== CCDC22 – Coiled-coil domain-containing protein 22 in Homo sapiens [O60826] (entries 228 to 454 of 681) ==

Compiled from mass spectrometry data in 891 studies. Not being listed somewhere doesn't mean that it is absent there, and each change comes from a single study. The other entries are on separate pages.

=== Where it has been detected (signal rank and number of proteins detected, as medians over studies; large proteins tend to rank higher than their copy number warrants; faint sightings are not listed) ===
- SCC13 cells  rank 1900 of 4400 (1 study)
- SNU-C5 cells (Homo sapiens with Escherichia coli)  rank 2700 of 9100 (1 study)
- glioblastoma tumor  rank 1600 of 3100 (1 study)
- SiHa cells (Homo sapiens with Human papillomavirus type 16)  rank 1800 of 3900 (1 study)
- T cells  rank 1900 of 4400 (3 studies, 910 to 2200)
- breast tumor  rank 1900 of 4400 (6 studies, 1500 to 3100)
- PSN1 cells  rank 2700 of 8900 (1 study)
- SK-N-BE(2) cells  rank 2500 of 7600 (1 study)
- LX-2 cells  rank 2400 of 7300 (2 studies, 2300 to 2600)
- nasal mucosa  rank 1800 of 4000 (1 study)
- A-498 cells  rank 2500 of 7400 (1 study)
- pancreatic stroma  rank 2100 of 5300 (1 study)
- MDA-MB-468 cells  rank 2300 of 6700 (3 studies, 1500 to 3200)
- jejunal mucosa  rank 2300 of 6400 (1 study)
- NCI-H929 cells  rank 2700 of 8500 (1 study)
- SNU-387 cells  rank 2300 of 6300 (2 studies, 2200 to 2400)
- Ewing sarcoma xenograft tumors (Homo sapiens with Mus musculus)  rank 2200 of 5600 (1 study)
- SW1990 cells  rank 2400 of 7000 (1 study)
- brain  rank 2000 of 4900 (4 studies, 1700 to 2700)
- H1299 cells  rank 2500 of 7300 (3 studies, 2200 to 2600)
- iris  rank 1500 of 2800 (1 study)
- CHME3 cells  rank 1800 of 3800 (1 study)
- NCI-H292 cells  rank 2200 of 6000 (1 study)
- iPSC-derived astrocytes (Homo sapiens with JC polyomavirus)  rank 2500 of 7600 (1 study)
- U2OS cells  rank 2300 of 6500 (14 studies, middle half 1800 to 2900)
- MD55A3 cells  rank 2500 of 7700 (1 study)
- giant cell tumor of bone cells  rank 2400 of 7000 (1 study)
- KG-1 cells  rank 2200 of 6000 (1 study)
- olfactory neuroepithelial cells  rank 1600 of 2900 (1 study)
- cancer cell lines  rank 2400 of 6900 (2 studies, 2200 to 2600)
- bone marrow mesenchymal stromal cells  rank 2000 of 4800 (2 studies, 1800 to 2200)
- SNU-C5 cells  rank 2600 of 8000 (1 study)
- monocyte-derived mature dendritic cells  rank 1800 of 3900 (1 study)
- Flp-In 293 cells  rank 2600 of 7700 (1 study)
- monocyte-derived mature dendritic cells (Homo sapiens with Human alphaherpesvirus 2)  rank 1800 of 3900 (1 study)
- AC16 cells (Homo sapiens with Severe acute respiratory syndrome coronavirus 2)  rank 1900 of 4400 (1 study)
- HEK293 Flp-In cells  rank 2700 of 8400 (1 study)
- A2780 cells  rank 2500 of 7300 (3 studies, 2300 to 4000)
- midbrain organoids  rank 2300 of 6300 (1 study)
- SGBS preadipocytes  rank 1500 of 2600 (1 study)
- Hs 578T cells  rank 2200 of 5600 (2 studies, 1500 to 2900)
- skull bone marrow  rank 2000 of 4300 (1 study)
- osteosarcoma cells  rank 2500 of 7100 (1 study)
- mesangial cells  rank 2500 of 6800 (1 study)
- left atrium  rank 2200 of 5300 (1 study)
- skin fibroblasts  rank 2000 of 4400 (7 studies, 1300 to 2600)
- subcutaneous adipose tissue  rank 2100 of 4800 (2 studies, 1900 to 2300)
- SU-DIPGXIII cells  rank 1500 of 2600 (1 study)
- SET-2 cells  rank 2300 of 5900 (1 study)
- iPSC-derived neurons  rank 2600 of 7500 (4 studies, 2300 to 4100)
- LGG275 astrocytoma cells  rank 2200 of 5300 (1 study)
- NALM-6 cells  rank 2700 of 8100 (1 study)
- DLD-1 cells  rank 2900 of 8900 (3 studies, 2200 to 3600)
- RPMI-8226 cells  rank 2400 of 6200 (2 studies, 2200 to 2600)
- KG-1a cells  rank 2300 of 6000 (1 study)
- CD8+ T cells  rank 1600 of 2900 (1 study)
- monocyte-derived mature dendritic cells (Homo sapiens with Human alphaherpesvirus 1)  rank 1900 of 3900 (1 study)
- cardiac fibroblasts  rank 1900 of 3900 (1 study)
- nasal epithelium ALI culture  rank 2000 of 4300 (1 study)
- coronary artery endothelial cells  rank 2100 of 4800 (2 studies, 1700 to 2500)
- CD34+ bone marrow cells  rank 2000 of 4100 (1 study)
- colon mucosa  rank 2100 of 4600 (2 studies, 1900 to 2300)
- Kasumi-1 cells  rank 2100 of 4500 (3 studies, 1400 to 2200)
- lymphoma cell lines  rank 2900 of 9100 (1 study)
- Ramos cells  rank 2500 of 6600 (3 studies, 1500 to 3000)
- esophagus  rank 2400 of 5800 (3 studies, 1400 to 3100)
- RPTEC/TERT1 cells  rank 2000 of 4000 (1 study)
- nasal epithelium ALI culture (Homo sapiens with Severe acute respiratory syndrome coronavirus 2)  rank 2000 of 4300 (1 study)
- cortical organoids  rank 2200 of 4900 (4 studies, 1900 to 3000)
- A549-ACE2 cells (Homo sapiens with Severe acute respiratory syndrome coronavirus 2)  rank 2300 of 5700 (3 studies, 2200 to 2700)
- OCI-AML2 cells  rank 2200 of 5200 (2 studies, 2000 to 2500)
- ovarian clear cell carcinoma cells  rank 2400 of 6100 (1 study)
- OV81.2 cells  rank 2600 of 7200 (1 study)
- lung  rank 2400 of 5800 (5 studies, 990 to 3200)
- naive T cells  rank 2300 of 5400 (1 study)
- A549 cells  rank 2500 of 6500 (23 studies, middle half 2200 to 2700)
- luminal progenitor cells  rank 2400 of 5800 (1 study)
- A431 cells  rank 2800 of 7900 (3 studies, 2300 to 4000)
- A549-ACE2 cells (Homo sapiens with Severe acute respiratory syndrome-related coronavirus)  rank 2400 of 5700 (1 study)
- NCI-H660 cells  rank 3000 of 9500 (1 study)
- UPMM3 cells  rank 1800 of 3200 (1 study)
- PC-3 cells  rank 2600 of 6900 (7 studies, 2100 to 3800)
- adipocytes  rank 1900 of 3700 (2 studies, 1500 to 2300)
- skin  rank 1900 of 3700 (7 studies, 1500 to 3300)
- liver spheroids  rank 2400 of 5900 (1 study)
- NUGC-4 cells  rank 1500 of 2300 (1 study)
- differentiated neural progenitor cells  rank 2400 of 5900 (1 study)
- 293T cells (Homo sapiens with Severe acute respiratory syndrome coronavirus 2)  rank 2700 of 7600 (1 study)
- 293T cells  rank 2800 of 7600 (1 study)
- iPSC-derived cardioids  rank 2100 of 4600 (1 study)
- ovarian tumor  rank 2700 of 7300 (3 studies, 2500 to 3700)
- A549 cells (Homo sapiens with Human adenovirus C serotype 5)  rank 2400 of 5600 (1 study)
- HT-1080 cells  rank 2900 of 8200 (3 studies, 2700 to 3000)
- LS174T cells  rank 2500 of 6000 (1 study)
- mature monocyte-derived dendritic cells (Homo sapiens with human herpesvirus 1)  rank 2000 of 3800 (1 study)
- HK-2 cells (Homo sapiens with Severe acute respiratory syndrome coronavirus 2)  rank 2100 of 4300 (1 study)
- UM-UC-3 cells  rank 1800 of 3100 (1 study)
- MDA-MB-231 cells  rank 2500 of 5900 (19 studies, middle half 2200 to 2800)
- MM.1S cells  rank 2400 of 5600 (8 studies, middle half 2000 to 3000)
- mature monocyte-derived dendritic cells  rank 2000 of 3800 (1 study)
- HEK293T cells  rank 2400 of 5800 (34 studies, middle half 2100 to 2800)
- Huh7 cells (Homo sapiens with Severe acute respiratory syndrome coronavirus 2)  rank 2500 of 5900 (2 studies, 1900 to 3000)
- fibroblasts  rank 2600 of 6800 (5 studies, 1400 to 3200)
- Jurkat cells  rank 2700 of 6800 (11 studies, middle half 2200 to 3100)
- tear fluid  rank 1800 of 3200 (2 studies, 1700 to 1900)
- Panc-1 cells  rank 2600 of 6600 (5 studies, 1500 to 3500)
- EA.hy926 cells  rank 2900 of 7900 (2 studies, 2500 to 3200)
- liver  rank 2300 of 4900 (14 studies, middle half 1900 to 2500)
- jejunal enterocytes  rank 2500 of 6200 (1 study)
- circulating osteoprogenitor cells  rank 1700 of 2900 (1 study)
- stem cell-derived islets  rank 2200 of 4700 (1 study)
- primary hepatocytes  rank 2400 of 5400 (2 studies, 2200 to 2600)
- THP-1 cells  rank 2400 of 5500 (14 studies, middle half 2200 to 2700)
- bone marrow plasma cells  rank 2300 of 4900 (2 studies, 1800 to 2700)
- CaOV3 cells  rank 2300 of 5000 (1 study)
- THP-1 cells (Homo sapiens with Semliki Forest virus)  rank 2300 of 4900 (1 study)
- SUM159PT cells  rank 2500 of 6000 (4 studies, 1400 to 3500)
- skin tumor  rank 2600 of 6500 (1 study)
- MNT-1 cells  rank 2500 of 5800 (2 studies, 2300 to 2700)
- dentate gyrus  rank 2300 of 4900 (1 study)
- coronary artery smooth muscle cells  rank 2000 of 3600 (2 studies, 1600 to 2300)
- iPSC-derived astrocytes  rank 2700 of 6800 (4 studies, 1800 to 4000)
- Caco-2 cells  rank 2600 of 6000 (4 studies, 2100 to 4200)
- glioma stem cells  rank 3000 of 8500 (2 studies, 2500 to 3600)
- BT-20 cells  rank 3000 of 8100 (1 study)
- KURAMOCHI cells  rank 2400 of 5100 (1 study)
- colorectal cancer organoids  rank 2600 of 6300 (2 studies, 2100 to 3100)
- UPMM2 cells  rank 1800 of 3000 (1 study)
- HFE145 cells  rank 1600 of 2400 (1 study)
- OVCAR-3 cells  rank 3100 of 8700 (2 studies, 2700 to 3400)
- gingival crevicular fluid (Homo sapiens with microbial community)  rank 1600 of 2500 (1 study)
- trigeminal ganglion  rank 1600 of 2300 (1 study)
- BT-474 cells  rank 2500 of 5800 (4 studies, 2000 to 3500)
- meninges  rank 1900 of 3100 (1 study)
- substantia nigra  rank 2400 of 5000 (2 studies)
- Hep3B2.1-7 cells  rank 2700 of 6600 (1 study)
- transplanted colon organoids  rank 2300 of 4700 (1 study)
- NCI-H2030 cells  rank 2600 of 6200 (1 study)
- dental pulp stem cells  rank 2200 of 4400 (1 study)
- carotid atherosclerotic plaque  rank 2200 of 4400 (1 study)
- colon organoids  rank 2500 of 5400 (2 studies, 1700 to 3200)
- epidermis of skin equivalent  rank 2000 of 3700 (1 study)
- CD4+CCR6+ T cells  rank 2400 of 5000 (1 study)
- A549 cells (Homo sapiens with Influenza A virus)  rank 2800 of 7100 (4 studies, 2200 to 3400)
- T-ALL cells  rank 2900 of 7500 (1 study)
- acute myeloid leukemia cells  rank 2200 of 4300 (1 study)
- SW1463 cells  rank 3100 of 8600 (1 study)
- A375 cells  rank 2700 of 6200 (9 studies, middle half 2600 to 3700)
- blood  rank 2000 of 3400 (1 study)
- pancreas  rank 2700 of 6200 (3 studies, 2000 to 2900)
- iPSC-derived endothelial cells  rank 2800 of 6700 (1 study)
- A549-ACE2 cells  rank 2600 of 5700 (3 studies, 2300 to 2600)
- THP-1 macrophages  rank 2400 of 4900 (7 studies, 1200 to 2700)
- pancreatic duct-like organoids  rank 2500 of 5200 (2 studies, 2300 to 2600)
- dermal lymphatic endothelial cells  rank 2300 of 4600 (1 study)
- Huh1 cells  rank 2600 of 5900 (2 studies, 2300 to 3000)
- Purkinje cells  rank 2000 of 3400 (1 study)
- colon  rank 2300 of 4600 (4 studies, 1500 to 2500)
- vertebra bone marrow  rank 2600 of 5400 (1 study)
- HEK293T cells (Homo sapiens with Severe acute respiratory syndrome coronavirus 2)  rank 2500 of 5200 (1 study)
- SK-N-SH cells (Homo sapiens with Severe acute respiratory syndrome coronavirus 2)  rank 2400 of 4600 (1 study)
- RS4;11 cells  rank 2700 of 5800 (1 study)
- chronic lymphocytic leukemia cells  rank 2000 of 3400 (2 studies, 1900 to 2200)
- HEK293 cells  rank 2900 of 7000 (34 studies, middle half 2200 to 3400)
- tumor pericytes  rank 2600 of 5600 (1 study)
- induced regulatory T cells  rank 2100 of 3500 (1 study)
- HFF-1 cells (Homo sapiens with Human betaherpesvirus 5)  rank 2500 of 5100 (1 study)
- NCI-H1975 cells  rank 3100 of 7900 (1 study)
- embryoid bodies  rank 3000 of 7200 (1 study)
- keratinocytes  rank 2300 of 4200 (4 studies, 2000 to 2400)
- LM2 cells  rank 3000 of 7400 (1 study)
- pancreatic islets  rank 2400 of 4700 (3 studies, 2200 to 2600)
- A549 cells (Homo sapiens with Influenza B virus)  rank 2600 of 5300 (1 study)
- left ventricle  rank 2800 of 6200 (3 studies, 1900 to 3200)
- HEL92.1.7 cells  rank 2700 of 5800 (1 study)
- cultured cancer cells  rank 3200 of 8300 (1 study)
- tonsil  rank 2500 of 5000 (1 study)
- DU145 cells  rank 2800 of 6200 (2 studies)
- cerebral organoids  rank 2800 of 6100 (7 studies, 1400 to 3300)
- cerebral cortex  rank 2700 of 5500 (4 studies, 2500 to 3100)
- SW480 cells  rank 3000 of 6900 (7 studies, 2000 to 4100)
- pancreatic cancer cells  rank 3000 of 7000 (2 studies, 2600 to 3400)
- TT cells  rank 3200 of 8100 (1 study)
- induced hepatocytes  rank 2700 of 5900 (1 study)
- SK-MEL-147 cells  rank 3200 of 8000 (1 study)
- CD4+ T cells  rank 3200 of 7700 (2 studies, 2100 to 4300)
- A431/CCKBR cells  rank 2100 of 3500 (1 study)
- JJN-3 cells  rank 3300 of 8400 (1 study)
- platelets  rank 2100 of 3500 (4 studies, 2000 to 2300)
- granulosa cells  rank 2600 of 5200 (2 studies, 2100 to 3200)
- HepG2 cells  rank 3000 of 6700 (17 studies, middle half 2900 to 3100)
- MCF10A cells  rank 3100 of 7200 (5 studies, 1800 to 4200)
- kidney organoids  rank 2400 of 4200 (1 study)
- QBI-293 cells  rank 3000 of 7000 (1 study)
- LNCaP cells  rank 2900 of 6300 (5 studies, 2600 to 3200)
- A673 cells  rank 2800 of 5900 (2 studies, 2500 to 3100)
- H460 cells  rank 3000 of 6500 (1 study)
- CD3+ T cells  rank 2000 of 3100 (1 study)
- enteroids  rank 2900 of 6300 (1 study)
- activated CD4+ T cells  rank 2200 of 3400 (1 study)
- ERα-CALUX cells  rank 2500 of 4700 (1 study)
- iPSC-derived dopaminergic neurons  rank 3500 of 8800 (1 study)
- brown adipocytes  rank 2000 of 3100 (1 study)
- cholangiocytes  rank 3200 of 7500 (1 study)
- induced neurons  rank 3200 of 7600 (3 studies, 1900 to 3300)
- OPM-2 cells  rank 3300 of 8100 (1 study)
- U251 cells  rank 3000 of 6600 (2 studies, 2500 to 3500)
- AC16 cells  rank 3000 of 6500 (2 studies, 2700 to 3300)
- colorectal adenoma  rank 2700 of 5200 (2 studies, 2600 to 2800)
- prostate cancer cells  rank 3700 of 9600 (1 study)
- Mast97 cells  rank 3500 of 8700 (1 study)
- pancreatic tumor epithelium  rank 2100 of 3200 (1 study)
- choroid plexus organoids  rank 3000 of 6300 (1 study)
- SK-MEL-239 cells  rank 2600 of 4700 (1 study)
- SH-SY5Y cells  rank 3300 of 7500 (11 studies, middle half 3000 to 3600)
- HaCaT cells  rank 3400 of 8400 (3 studies, 2600 to 4200)
- brainstem  rank 2400 of 4000 (1 study)
- iPSC-derived midbrain dopaminergic neurons  rank 3100 of 6800 (2 studies)
- paraganglioma  rank 2200 of 3500 (1 study)
- MAST109 cells  rank 3500 of 8700 (1 study)
- SK-HEP-1 cells  rank 2300 of 3600 (1 study)
- Huh7 cells  rank 3300 of 7500 (8 studies, middle half 2800 to 3800)
- HT-29 cells  rank 3500 of 8300 (4 studies, 2400 to 4300)
- GP2d cells  rank 3000 of 6200 (1 study)
- thyroid gland  rank 2400 of 4100 (2 studies, 2300 to 2600)
- HFF-1 cells (Homo sapiens with Monkeypox virus)  rank 2100 of 3000 (1 study)
- middle temporal gyrus  rank 2200 of 3200 (1 study)